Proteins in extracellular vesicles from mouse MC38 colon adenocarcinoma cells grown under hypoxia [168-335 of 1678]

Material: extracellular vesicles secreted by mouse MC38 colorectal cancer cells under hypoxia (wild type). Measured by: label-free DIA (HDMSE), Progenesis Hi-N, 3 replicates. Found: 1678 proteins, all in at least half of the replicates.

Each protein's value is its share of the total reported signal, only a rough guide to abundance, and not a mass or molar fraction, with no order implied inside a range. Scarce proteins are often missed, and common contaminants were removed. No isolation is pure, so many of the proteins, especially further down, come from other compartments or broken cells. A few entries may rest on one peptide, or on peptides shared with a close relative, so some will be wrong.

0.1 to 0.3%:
Angiotensin-converting enzyme (Ace): usual location: cell membrane and cytoplasm; Alpha-actinin-1 (Actn1): usual location: cytoplasm and cytoskeleton; Adenylosuccinate synthetase isozyme 2 (Adss2): usual location: cytoplasm and mitochondrion; Annexin A6 (Anxa6): usual location: cytoplasm and melanosome; Amyloid beta precursor like protein 2 (Aplp2): usual location: cell membrane and nucleus; Asparagine synthetase [glutamine-hydrolyzing] (Asns); Bifunctional purine biosynthesis protein ATIC (Atic): usual location: cytoplasm and cytosol; V-type proton ATPase catalytic subunit A (Atp6v1a): usual location: cytoplasm and cytosol; Basigin (Bsg): usual location: cell membrane and photoreceptor inner segment; Cullin-associated NEDD8-dissociated protein 1 (Cand1): usual location: cytoplasm and nucleus; T-complex protein 1 subunit beta (Cct2): usual location: cytoplasm; CD109 antigen (Cd109): usual location: cell membrane; Serine/threonine-protein kinase MRCK alpha (Cdc42bpa): usual location: cytoplasm and cell projection; Cysteine dioxygenase type 1 (Cdo1); Centrosomal protein of 290 kDa (Cep290): usual location: cytoplasm and cytoskeleton; Neural cell adhesion molecule L1-like protein (Chl1): usual location: cell membrane and secreted; CAP-Gly domain-containing linker protein 1 (Clip1): usual location: cytoplasm and cytoskeleton.
Dedicator of cytokinesis protein 11 (Dock11); Dipeptidyl peptidase 3 (Dpp3): usual location: cytoplasm and cytosol; Eukaryotic translation initiation factor 3 subunit B (Eif3b): usual location: cytoplasm and stress granule; Eukaryotic translation initiation factor 3 subunit F (Eif3f): usual location: cytoplasm; Eukaryotic initiation factor 4A-II (Eif4a2); E1A-binding protein p400 (Ep400): usual location: nucleus; Ephrin type-A receptor 6 (Epha6): usual location: membrane; Ubiquitin-like FUBI-ribosomal protein eS30 fusion protein (Fau): usual location: nucleus and cytoplasm; Filamin-B (Flnb): usual location: cytoplasm and cell cortex; Histone H2A type 1-D (H2ac7): usual location: nucleus and chromosome; Hypoxia up-regulated protein 1 (Hyou1): usual location: endoplasmic reticulum; Integrin alpha-D (Itgad): usual location: membrane; Lysine--tRNA ligase (Kars1): usual location: cytoplasm and cytosol; L-lactate dehydrogenase B chain (Ldhb): usual location: cytoplasm and mitochondrion; Galectin-3-binding protein (Lgals3bp): usual location: secreted and extracellular space; Macrophage migration inhibitory factor (Mif): usual location: secreted and cytoplasm; Major vault protein (Mvp): usual location: cytoplasm and nucleus.
Nucleosome assembly protein 1-like 4 (Nap1l4): usual location: nucleus and cytoplasm; Protein Niban 2 (Niban2): usual location: cytoplasm and cytosol; Serine/threonine-protein phosphatase 2A 65 kDa regulatory subunit A alpha isoform (Ppp2r1a): usual location: cytoplasm and nucleus; Prolactin-7C1 (Prl7c1): usual location: secreted; Receptor-type tyrosine-protein phosphatase zeta (Ptprz1): usual location: cell membrane and secreted; Ras-related protein Rab-40C (Rab40c): usual location: cell membrane and cytoplasm; Small ribosomal subunit protein RACK1 (Rack1): usual location: cell membrane and cytoplasm; Large ribosomal subunit protein uL1 (Rpl10a): usual location: cytoplasm; Large ribosomal subunit protein uL14 (Rpl23): usual location: cytoplasm; Small ribosomal subunit protein uS11 (Rps14): usual location: cytoplasm and nucleus; Small ribosomal subunit protein uS5 (Rps2): usual location: cytoplasm and nucleus; Small ribosomal subunit protein eS4 (Rps4x): usual location: cytoplasm and nucleus; Small ribosomal subunit protein uS4 (Rps9): usual location: cytoplasm and nucleus; Splicing factor 3B subunit 3 (Sf3b3): usual location: nucleus; Serine hydroxymethyltransferase, mitochondrial (Shmt2): usual location: mitochondrion and cytoplasm; STE20-like serine/threonine-protein kinase (Slk): usual location: cytoplasm; Sortilin-related receptor (Sorl1): usual location: Golgi and endosome membrane.
Spectrin alpha chain, non-erythrocytic 1 (Sptan1): usual location: cytoplasm and cytoskeleton; Hsc70-interacting protein (St13): usual location: cytoplasm; Transaldolase (Taldo1): usual location: nucleus and cytoplasm; Transferrin receptor protein 1 (Tfrc): usual location: cell membrane and melanosome; Tropomyosin alpha-3 chain (Tpm3): usual location: cytoplasm and cytoskeleton; Tripeptidyl-peptidase 2 (Tpp2): usual location: cytoplasm and nucleus; Translin-associated protein X (Tsnax): usual location: cytoplasm and perinuclear region; Tubulin beta-4B chain (Tubb4b): usual location: cytoplasm and cytoskeleton; 14-3-3 protein eta (Ywhah): usual location: cytoplasm; 14-3-3 protein theta (Ywhaq): usual location: cytoplasm.

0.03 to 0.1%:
Alpha-centractin (Actr1a): usual location: cytoplasm and cytoskeleton; Actin-related protein 2 (Actr2): usual location: cytoplasm and cytoskeleton; Actin-related protein 3 (Actr3): usual location: cytoplasm and cytoskeleton; Agrin (Agrn): usual location: synapse and cell membrane; Annexin A1 (Anxa1): usual location: nucleus and cytoplasm; Annexin A2 (Anxa2): usual location: secreted and extracellular space; Sodium/potassium-transporting ATPase subunit alpha-1 (Atp1a1): usual location: cell membrane and basolateral cell membrane; ATP synthase F(1) complex catalytic subunit beta, mitochondrial (Atp5f1b): usual location: mitochondrion; Phospholipid-transporting ATPase IA (Atp8a1): usual location: cytoplasmic vesicle and secretory vesicle; Transcription factor BTF3 homolog 4 (Btf3l4); Complement component 1 Q subcomponent-binding protein, mitochondrial (C1qbp): usual location: mitochondrion and nucleus; Caprin-1 (Caprin1): usual location: cytoplasm and cytoplasmic ribonucleoprotein granule; Cysteine--tRNA ligase, cytoplasmic (Cars1): usual location: cytoplasm; Cbr1b; T-complex protein 1 subunit epsilon (Cct5): usual location: cytoplasm and cytoskeleton; Clustered mitochondria protein homolog (Cluh): usual location: cytoplasm and cytoplasmic granule; Coatomer subunit alpha (Copa): usual location: cytoplasm and Golgi; COP9 signalosome complex subunit 8 (Cops8): usual location: cytoplasm and nucleus; Copine-7 (Cpne7): usual location: cytoplasm and nucleus; EF-hand calcium-binding domain-containing protein 4A (Cracr2b).
Cathepsin D (Ctsd): usual location: lysosome and melanosome; Dynactin subunit 1 (Dctn1): usual location: cytoplasm and cytoskeleton; ATP-dependent RNA helicase DHX15 (Dhx15): usual location: nucleus and nucleolus; Protein diaphanous homolog 1 (Diaph1): usual location: cell membrane and cell projection; Dihydrolipoyllysine-residue succinyltransferase component of 2-oxoglutarate dehydrogenase complex, mitochondrial (Dlst): usual location: mitochondrion and nucleus; Dynein axonemal heavy chain 5 (Dnah5): usual location: cytoplasm and cytoskeleton; Dynein regulatory complex subunit 7 (Drc7): usual location: cell projection and cilium; Eukaryotic translation initiation factor 3 subunit C (Eif3c): usual location: cytoplasm; Eukaryotic translation initiation factor 3 subunit E (Eif3e): usual location: cytoplasm and nucleus; Eukaryotic translation initiation factor 3 subunit L (Eif3l): usual location: cytoplasm; Eukaryotic translation initiation factor 3 subunit M (Eif3m): usual location: cytoplasm; ERO1-like protein alpha (Ero1a): usual location: endoplasmic reticulum and Golgi; S-formylglutathione hydrolase (Esd): usual location: cytoplasm and cytoplasmic vesicle; Exophilin-5 (Exph5); Glycine--tRNA ligase (Gars1): usual location: cytoplasm and mitochondrion; Lysosomal acid glucosylceramidase (Gba1): usual location: lysosome; Glutamate dehydrogenase 1, mitochondrial (Glud1): usual location: mitochondrion and endoplasmic reticulum; Aspartate aminotransferase, mitochondrial (Got2): usual location: mitochondrion and cell membrane; COP9 signalosome complex subunit 1 (Gps1): usual location: cytoplasm and nucleus; Gelsolin (Gsn): usual location: cytoplasm and cytoskeleton.
Guanylate cyclase soluble subunit beta-1 (Gucy1b1): usual location: cytoplasm; Beta-glucuronidase (Gusb): usual location: lysosome and endoplasmic reticulum; Hepatoma-derived growth factor (Hdgf): usual location: nucleus and cytoplasm; Hemicentin-2 (Hmcn2): usual location: secreted and extracellular space; High mobility group nucleosome-binding domain-containing protein 5 (Hmgn5): usual location: nucleus; Heterogeneous nuclear ribonucleoprotein D0 (Hnrnpd): usual location: nucleus and cytoplasm; 3-hydroxyacyl-CoA dehydrogenase type-2 (Hsd17b10): usual location: mitochondrion; Interleukin enhancer-binding factor 2 (Ilf2): usual location: nucleus and nucleolus; Interleukin enhancer-binding factor 3 (Ilf3): usual location: nucleus and nucleolus; Importin-4 (Ipo4): usual location: cytoplasm and nucleus; Importin-7 (Ipo7): usual location: cytoplasm and nucleus; Ras GTPase-activating-like protein IQGAP1 (Iqgap1): usual location: cell membrane and nucleus; Integrin beta-1 (Itgb1): usual location: cell membrane and cell projection; Neural cell adhesion molecule L1 (L1cam): usual location: cell membrane and cell projection; RNA polymerase-associated protein LEO1 (Leo1): usual location: nucleus; Volume-regulated anion channel subunit LRRC8E (Lrrc8e): usual location: cell membrane and endoplasmic reticulum; U6 snRNA-associated Sm-like protein LSm2 (Lsm2): usual location: nucleus; Mitogen-activated protein kinase kinase kinase 4 (Map3k4): usual location: cytoplasm and perinuclear region; Microtubule-associated protein 4 (Map4): usual location: cytoplasm and cytoskeleton; Mannan-binding lectin serine protease 1 (Masp1): usual location: secreted.
Microtubule-associated serine/threonine-protein kinase 4 (Mast4): usual location: cytoplasm; NADP-dependent malic enzyme (Me1): usual location: cytoplasm; Lactadherin (Mfge8): usual location: membrane and secreted; Puromycin-sensitive aminopeptidase (Npepps): usual location: cytoplasm and cytosol; Nardilysin (Nrdc): usual location: mitochondrion and cell projection; Nucleobindin-1 (Nucb1): usual location: Golgi and cytoplasm; 3-oxoacyl-[acyl-carrier-protein] synthase, mitochondrial (Oxsm): usual location: mitochondrion; Proliferation-associated protein 2G4 (Pa2g4): usual location: cytoplasm and nucleus; Prefoldin subunit 5 (Pfdn5): usual location: nucleus; Plectin (Plec): usual location: cytoplasm and cytoskeleton; Pleckstrin homology domain-containing family H member 2 (Plekhh2): usual location: cytoplasm and cytoskeleton; Procollagen-lysine,2-oxoglutarate 5-dioxygenase 1 (Plod1): usual location: rough endoplasmic reticulum membrane; Procollagen-lysine,2-oxoglutarate 5-dioxygenase 2 (Plod2): usual location: rough endoplasmic reticulum membrane; Plexin domain-containing protein 2 (Plxdc2): usual location: membrane; Plexin-A4 (Plxna4): usual location: cell membrane; Peptidyl-prolyl cis-trans isomerase A (Ppia): usual location: cytoplasm and secreted; Protein phosphatase 1 regulatory subunit 42 (Ppp1r42): usual location: cytoplasm and cytoskeleton; Serine/threonine-protein phosphatase 2A catalytic subunit alpha isoform (Ppp2ca): usual location: cytoplasm and nucleus; Serine/threonine-protein phosphatase 2A 55 kDa regulatory subunit B alpha isoform (Ppp2r2a); DNA-dependent protein kinase catalytic subunit (Prkdc): usual location: nucleus and nucleolus.
26S proteasome non-ATPase regulatory subunit 11 (Psmd11); Prostaglandin F2 receptor negative regulator (Ptgfrn): usual location: endoplasmic reticulum and Golgi; Transcriptional activator protein Pur-alpha (Pura): usual location: nucleus; Large ribosomal subunit protein eL18 (Rpl18): usual location: cytoplasm and cytosol; Large ribosomal subunit protein eL24 (Rpl24): usual location: cytoplasm; Large ribosomal subunit protein uL6 (Rpl9): usual location: cytoplasm; Large ribosomal subunit protein P2 (Rplp2); Small ribosomal subunit protein uS15 (Rps13): usual location: cytoplasm and nucleus; Small ribosomal subunit protein eS6 (Rps6): usual location: cytoplasm and nucleus; Ribonucleoside-diphosphate reductase subunit M2 (Rrm2): usual location: cytoplasm and nucleus; Spliceosome associated factor 3, U4/U6 recycling protein (Sart3): usual location: nucleus and nucleoplasm; Protein sel-1 homolog 3 (Sel1l3): usual location: membrane; Septin-2 (Septin2): usual location: cytoplasm and cytoskeleton; Plasma protease C1 inhibitor (Serping1): usual location: secreted; Splicing factor 3B subunit 1 (Sf3b1): usual location: nucleus; Small nuclear ribonucleoprotein-associated protein B (Snrpb): usual location: cytoplasm and cytosol; Osteopontin (Spp1): usual location: secreted; Sepiapterin reductase (Spr): usual location: cytoplasm; Spectrin alpha chain, erythrocytic 1 (Spta1): usual location: cytoplasm and cytoskeleton; Signal transducer and activator of transcription 4 (Stat4): usual location: cytoplasm and nucleus.
Threonine--tRNA ligase 1, cytoplasmic (Tars1): usual location: cytoplasm; Thimet oligopeptidase (Thop1): usual location: cytoplasm; Tsukushi (Tsku): usual location: secreted; Intermembrane lipid transfer protein VPS13C (Vps13c): usual location: mitochondrion and lipid droplet; Exportin-1 (Xpo1): usual location: cytoplasm and nucleus; 14-3-3 protein beta/alpha (Ywhab): usual location: cytoplasm and melanosome; Zmym6.